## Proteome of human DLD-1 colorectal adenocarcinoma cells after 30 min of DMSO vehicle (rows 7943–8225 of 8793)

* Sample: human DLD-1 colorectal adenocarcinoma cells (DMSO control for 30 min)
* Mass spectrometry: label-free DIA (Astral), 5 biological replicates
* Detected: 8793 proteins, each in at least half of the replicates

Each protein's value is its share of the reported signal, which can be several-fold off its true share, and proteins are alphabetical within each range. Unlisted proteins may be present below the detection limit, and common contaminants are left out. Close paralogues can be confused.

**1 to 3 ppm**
* ACVR2A Activin receptor type-2A
* AGPAT4 1-acyl-sn-glycerol-3-phosphate acyltransferase delta
* ANGEL1 Protein angel homolog 1
* APLF Aprataxin and PNK-like factor
* ARFGEF3 Brefeldin A-inhibited guanine nucleotide-exchange protein 3
* ARL4C ADP-ribosylation factor-like protein 4C
* BACE2 Beta-secretase 2
* BMPR2 Bone morphogenetic protein receptor type-2
* CBFA2T2 Protein CBFA2T2
* CCSER2 Serine-rich coiled-coil domain-containing protein 2
* CENATAC Centrosomal AT-AC splicing factor
* CEP83 Centrosomal protein of 83 kDa
* CERK Ceramide kinase
* CFAP47 Cilia- and flagella-associated protein 47
* CPAP Centrosomal P4.1-associated protein
* CTDSP1 Carboxy-terminal domain RNA polymerase II polypeptide A small phosphatase 1
* CTSV Cathepsin L2
* CXXC5 CXXC-type zinc finger protein 5
* DEGS2 Sphingolipid delta(4)-desaturase/C4-monooxygenase DES2
* DMTF1 Cyclin-D-binding Myb-like transcription factor 1
* DTX4 E3 ubiquitin-protein ligase DTX4
* DUS4L tRNA-dihydrouridine(20a/20b) synthase [NAD(P)+]-like
* EID1 EP300-interacting inhibitor of differentiation 1
* ESCO1 N-acetyltransferase ESCO1
* EXO1 Exonuclease 1
* FBXL3 F-box/LRR-repeat protein 3
* FBXW4 F-box/WD repeat-containing protein 4
* FBXW8 F-box/WD repeat-containing protein 8
* FEM1C Protein fem-1 homolog C
* FGFR1 Fibroblast growth factor receptor 1
* FGGY FGGY carbohydrate kinase domain-containing protein
* FICD Protein adenylyltransferase FICD
* GRK3 G protein-coupled receptor kinase 3
* HCFC2 Host cell factor 2
* IGF1R Insulin-like growth factor 1 receptor
* IL1RN Interleukin-1 receptor antagonist protein
* INPP5A Inositol polyphosphate-5-phosphatase A
* ITPKA Inositol-trisphosphate 3-kinase A
* JADE1 Protein Jade-1
* KPNA5 Importin subunit alpha-6
* KPTN KICSTOR complex protein kaptin
* L3MBTL3 Lethal(3)malignant brain tumor-like protein 3
* LIX1L LIX1-like protein
* LRP11 Low-density lipoprotein receptor-related protein 11
* MAP3K11 Mitogen-activated protein kinase kinase kinase 11
* MAP3K8 Mitogen-activated protein kinase kinase kinase 8
* MAPKBP1 Mitogen-activated protein kinase-binding protein 1
* MARCHF7 E3 ubiquitin-protein ligase MARCHF7
* MFSD14B Hippocampus abundant transcript-like protein 1
* MLLT3 Protein AF-9
* MLPH Melanophilin
* MVB12B Multivesicular body subunit 12B
* NAB1 NGFI-A-binding protein 1
* NDST1 Bifunctional heparan sulfate N-deacetylase/N-sulfotransferase 1
* NECTIN1 Nectin-1
* NETO2 Neuropilin and tolloid-like protein 2
* NFKBIL1 NF-kappa-B inhibitor-like protein 1
* NIPA2 Magnesium transporter NIPA2
* NR1H2 Oxysterols receptor LXR-beta
* OSER1 Oxidative stress-responsive serine-rich protein 1
* OVOL2 Transcription factor Ovo-like 2
* PAIP2B Polyadenylate-binding protein-interacting protein 2B
* PARP16 Protein mono-ADP-ribosyltransferase PARP16
* PCGF1 Polycomb group RING finger protein 1
* PHF1 PHD finger protein 1
* PHF21A PHD finger protein 21A
* PIGH Phosphatidylinositol N-acetylglucosaminyltransferase subunit H
* PIK3AP1 Phosphoinositide 3-kinase adapter protein 1
* PITPNM1 Membrane-associated phosphatidylinositol transfer protein 1
* PLEKHH3 Pleckstrin homology domain-containing family H member 3
* PLXNB1 Plexin-B1
* PPP2R3B Serine/threonine-protein phosphatase 2A regulatory subunit B'' subunit beta
* PRXL2C Peroxiredoxin-like 2C
* PTPN13 Tyrosine-protein phosphatase non-receptor type 13
* PUSL1 tRNA pseudouridine synthase-like 1
* PXMP4 Peroxisomal membrane protein 4
* RAC3 Ras-related C3 botulinum toxin substrate 3
* RASSF3 Ras association domain-containing protein 3
* RBMS1 RNA-binding motif, single-stranded-interacting protein 1
* RELB Transcription factor RelB
* RMND5B E3 ubiquitin-protein transferase RMND5B
* RNF135 E3 ubiquitin-protein ligase RNF135
* RWDD2A RWD domain-containing protein 2A
* SGMS1 Phosphatidylcholine:ceramide cholinephosphotransferase 1
* SGSM3 Small G protein signaling modulator 3
* SLC2A10 Solute carrier family 2, facilitated glucose transporter member 10
* SLC7A8 Large neutral amino acids transporter small subunit 2
* SNAPC2 snRNA-activating protein complex subunit 2
* SOX13 Transcription factor SOX-13
* SP4 Transcription factor Sp4
* SRF Serum response factor
* STN1 CST complex subunit STN1
* SUCO SUN domain-containing ossification factor
* SUPT3H Transcription initiation protein SPT3 homolog
* TBC1D30 TBC1 domain family member 30
* TCEAL9 Transcription elongation factor A protein-like 9
* TIGD2 Tigger transposable element-derived protein 2
* TMEM138 Transmembrane protein 138
* TMEM164 Transmembrane protein 164
* TNFAIP1 BTB/POZ domain-containing adapter for CUL3-mediated RhoA degradation protein 2
* TNFRSF1A Tumor necrosis factor receptor superfamily member 1A
* TNIK TRAF2 and NCK-interacting protein kinase
* TOPORS E3 ubiquitin-protein ligase Topors
* TP73 Tumor protein p73
* TPST1 Protein-tyrosine sulfotransferase 1
* TRIM14 Tripartite motif-containing protein 14
* USP9Y Ubiquitin carboxyl-terminal hydrolase 9Y
* WDR53 WD repeat-containing protein 53
* ZDHHC21 Palmitoyltransferase ZDHHC21
* ZNF174 Zinc finger protein 174
* ZNF407 Zinc finger protein 407
* ZNF440 Zinc finger protein 440
* ZNF597 Zinc finger protein 597
* ZNF7 Zinc finger protein 7
* ZNF738 Zinc finger protein 738
* ZNF805 Zinc finger protein 805
* ZNF845 Zinc finger protein 845

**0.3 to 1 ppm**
* ACP3 Prostatic acid phosphatase
* ADCY7 Adenylate cyclase type 7
* ADPRM Manganese-dependent ADP-ribose/CDP-alcohol diphosphatase
* AFMID Kynurenine formamidase
* ALKBH2 DNA oxidative demethylase ALKBH2
* ALS2CL ALS2 C-terminal-like protein
* ANKH Mineralization regulator ANKH
* ARHGEF39 Rho guanine nucleotide exchange factor 39
* ATP6V1C2 V-type proton ATPase subunit C 2
* ATP9A Probable phospholipid-transporting ATPase IIA
* BLTP2 Bridge-like lipid transfer protein family member 2
* BORA Protein aurora borealis
* BTRC F-box/WD repeat-containing protein 1A
* C1orf53 Uncharacterized protein C1orf53
* C2orf68 UPF0561 protein C2orf68
* CAPN15 Calpain-15
* CBX6 Chromobox protein homolog 6
* CCNE2 G1/S-specific cyclin-E2
* CDCA4 Cell division cycle-associated protein 4
* CDK18 Cyclin-dependent kinase 18
* CEP63 Centrosomal protein of 63 kDa
* CFI Complement factor I
* CGRRF1 Cell growth regulator with RING finger domain protein 1
* COL11A1 Collagen alpha-1(XI) chain
* COX8A Cytochrome c oxidase subunit 8A, mitochondrial
* DBNDD1 Dysbindin domain-containing protein 1
* DCAF4 DDB1- and CUL4-associated factor 4
* DENND5A DENN domain-containing protein 5A
* DEPDC1 DEP domain-containing protein 1A
* DGCR6 Protein DGCR6
* EFCAB7 EF-hand calcium-binding domain-containing protein 7
* EIF4E3 Eukaryotic translation initiation factor 4E type 3
* ENOX2 Ecto-NOX disulfide-thiol exchanger 2
* ETFRF1 Electron transfer flavoprotein regulatory factor 1
* FAM53C Protein FAM53C
* FASTK Fas-activated serine/threonine kinase
* FBXW2 F-box/WD repeat-containing protein 2
* FGD6 FYVE, RhoGEF and PH domain-containing protein 6
* FLVCR2 Choline/ethanolamine transporter FLVCR2
* FOXN2 Forkhead box protein N2
* FZR1 Fizzy-related protein homolog
* GALNT11 Polypeptide N-acetylgalactosaminyltransferase 11
* GGT7 Glutathione hydrolase 7
* GKAP1 G kinase-anchoring protein 1
* GPD1 Glycerol-3-phosphate dehydrogenase [NAD(+)], cytoplasmic
* GRAMD4 GRAM domain-containing protein 4
* HACD1 Very-long-chain (3R)-3-hydroxyacyl-CoA dehydratase 1
* HECA Headcase protein homolog
* HIVEP1 Zinc finger protein 40
* HROB Homologous recombination OB-fold protein
* IL13RA1 Interleukin-13 receptor subunit alpha-1
* IQCB1 IQ calmodulin-binding motif-containing protein 1
* ITPKB Inositol-trisphosphate 3-kinase B
* JMJD8 JmjC domain-containing protein 8
* JOSD2 Josephin-2
* KAZN Kazrin
* KCTD14 BTB/POZ domain-containing protein KCTD14
* KCTD17 BTB/POZ domain-containing protein KCTD17
* KCTD21 BTB/POZ domain-containing protein KCTD21
* KDM2B Lysine-specific demethylase 2B
* KLHL26 Kelch-like protein 26
* KLHL36 Kelch-like protein 36
* LRRC8B Volume-regulated anion channel subunit LRRC8B
* MAOB Amine oxidase [flavin-containing] B
* MAPDA N6-Methyl-AMP deaminase
* MBNL3 Muscleblind-like protein 3
* MISP3 Uncharacterized protein MISP3
* MLH3 DNA mismatch repair protein Mlh3
* MPHOSPH9 M-phase phosphoprotein 9
* MSL2 E3 ubiquitin-protein ligase MSL2
* MTBP Mdm2-binding protein
* NABP1 SOSS complex subunit B2
* NACC2 Nucleus accumbens-associated protein 2
* NEB Nebulin
* NIPAL2 NIPA-like protein 2
* NKIRAS1 NF-kappa-B inhibitor-interacting Ras-like protein 1
* NOTUM Palmitoleoyl-protein carboxylesterase NOTUM
* NUDT18 8-oxo-dGDP phosphatase NUDT18
* OAF Out at first protein homolog
* OAS1 2'-5'-oligoadenylate synthase 1
* OGG1 N-glycosylase/DNA lyase
* OSBPL5 Oxysterol-binding protein-related protein 5
* PAQR3 Progestin and adipoQ receptor family member 3
* PCBP4 Poly(rC)-binding protein 4
* PDZK1IP1 PDZK1-interacting protein 1
* PEX10 Peroxisome biogenesis factor 10
* PEX7 Peroxisomal targeting signal 2 receptor
* PHETA1 Sesquipedalian-1
* PIGA Phosphatidylinositol N-acetylglucosaminyltransferase subunit A
* PLEKHA3 Pleckstrin homology domain-containing family A member 3
* PLEKHA8 Pleckstrin homology domain-containing family A member 8
* PLEKHM1 Pleckstrin homology domain-containing family M member 1
* PMAIP1 Phorbol-12-myristate-13-acetate-induced protein 1
* POMT2 Protein O-mannosyl-transferase 2
* PPM1L Protein phosphatase 1L
* PPP2R3C Serine/threonine-protein phosphatase 2A regulatory subunit B'' subunit gamma
* PSRC1 Proline/serine-rich coiled-coil protein 1
* PTPDC1 Protein tyrosine phosphatase domain-containing protein 1
* RAB19 Ras-related protein Rab-19
* RAB30 Ras-related protein Rab-30
* RAB38 Ras-related protein Rab-38
* RASSF1 Ras association domain-containing protein 1
* RBAK RB-associated KRAB zinc finger protein
* RBBP8NL RBBP8 N-terminal-like protein
* REST RE1-silencing transcription factor
* RNF6 E3 ubiquitin-protein ligase RNF6
* RTN4R Reticulon-4 receptor
* RWDD3 RWD domain-containing protein 3
* RXYLT1 Ribitol-5-phosphate xylosyltransferase 1
* SBSPON Somatomedin-B and thrombospondin type-1 domain-containing protein
* SCAND1 SCAN domain-containing protein 1
* SEMA3C Semaphorin-3C
* SENP7 Sentrin-specific protease 7
* SERPINE2 Glia-derived nexin
* SGSH N-sulphoglucosamine sulphohydrolase
* SIK2 Serine/threonine-protein kinase SIK2
* SKA2 Spindle and kinetochore-associated protein 2
* SLC11A2 Natural resistance-associated macrophage protein 2
* SLC25A35 Solute carrier family 25 member 35
* SLC25A44 Solute carrier family 25 member 44
* SLC35F5 Solute carrier family 35 member F5
* SLC39A8 Metal cation symporter ZIP8
* SLC4A10 Sodium-driven chloride bicarbonate exchanger
* SLC9A8 Sodium/hydrogen exchanger 8
* SLF2 SMC5-SMC6 complex localization factor protein 2
* SMIM22 Small integral membrane protein 22
* SMIM7 Small integral membrane protein 7
* SNX29 Sorting nexin-29
* SPHK2 Sphingosine kinase 2
* SPIN3 Spindlin-3
* STARD5 StAR-related lipid transfer protein 5
* SYBU Syntabulin
* SYTL2 Synaptotagmin-like protein 2
* TADA2A Transcriptional adapter 2-alpha
* TAF13 Transcription initiation factor TFIID subunit 13
* TESMIN Tesmin
* TMEM17 Transmembrane protein 17
* TMEM44 Transmembrane protein 44
* TMEM50B Transmembrane protein 50B
* TMEM52B Transmembrane protein 52B
* TPPP Tubulin polymerization-promoting protein
* TRAK1 Trafficking kinesin-binding protein 1
* TRAK2 Trafficking kinesin-binding protein 2
* TRANK1 TPR and ankyrin repeat-containing protein 1
* TRIM8 E3 ubiquitin-protein ligase TRIM8
* TROAP Tastin
* TTC14 Tetratricopeptide repeat protein 14
* TTC39A Tetratricopeptide repeat protein 39A
* TXLNGY Putative gamma-taxilin 2
* TYRO3 Tyrosine-protein kinase receptor TYRO3
* USP37 Ubiquitin carboxyl-terminal hydrolase 37
* USP53 Ubiquitin carboxyl-terminal hydrolase 53
* VAMP5 Vesicle-associated membrane protein 5
* ZBED3 Zinc finger BED domain-containing protein 3
* ZBTB4 Zinc finger and BTB domain-containing protein 4
* ZCCHC2 Zinc finger CCHC domain-containing protein 2
* ZFHX3 Zinc finger homeobox protein 3
* ZFP64 Zinc finger protein 64
* ZNF100 Zinc finger protein 100
* ZNF414 Zinc finger protein 414
* ZNF503 Zinc finger protein 503
* ZNF765 Zinc finger protein 765
* ZNF816 Zinc finger protein 816
* ZNF865 Zinc finger protein 865
* ZRSR2 U2 small nuclear ribonucleoprotein auxiliary factor 35 kDa subunit-related protein 2
* ZSCAN26 Zinc finger and SCAN domain-containing protein 26